Bacillus subtilis Uncharacterized protein YloU (yloU) [O34318]

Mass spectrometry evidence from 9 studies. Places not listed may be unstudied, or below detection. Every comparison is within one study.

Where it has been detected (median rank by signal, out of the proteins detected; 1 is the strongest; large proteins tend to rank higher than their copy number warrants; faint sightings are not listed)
cultured cells  no. 550 of 1700 (6 studies, 230 to 920)
pellicle biofilm  no. 1000 of 2500 (1 study)
spores  no. 1000 of 1800 (1 study)
spores and germinating cells  no. 960 of 1500 (1 study)

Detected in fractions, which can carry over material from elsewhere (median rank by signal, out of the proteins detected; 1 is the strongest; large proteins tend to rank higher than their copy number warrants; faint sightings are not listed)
cultured cells, soluble fraction  no. 340 of 1700 (1 study)

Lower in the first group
Bacillus subtilis PY79 wild-type cells; 3% ethanol (60 min) vs untreated: 4x (n=3)
Bacillus subtilis PY79 cells with clean deletion of rsbRA-rsbS and all other stressosome components vs Bacillus subtilis PY79 wild-type cells; stressosome component deletion vs wild type, untreated: 6.5x (n=3)
Bacillus subtilis PY79 cells with stop codons in rsbRA and rsbS and deletion of other stressosome components vs Bacillus subtilis PY79 wild-type cells; rsbRA and rsbS stop codons with other stressosome component deletions vs wild type, untreated: 3x (n=3)